Gallus gallus RPIA – Uncharacterized protein

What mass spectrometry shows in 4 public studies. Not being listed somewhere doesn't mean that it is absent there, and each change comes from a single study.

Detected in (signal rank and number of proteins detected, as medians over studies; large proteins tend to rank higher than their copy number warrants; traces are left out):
• liver | rank 730 of 3300 (2 studies, 550 to 920)
• skeletal muscle | rank 720 of 1000 (1 study)
• brain | rank 2200 of 6300 (1 study)
• bursa of Fabricius (Gallus gallus with Reticuloendotheliosis virus) | rank 2800 of 5600 (1 study)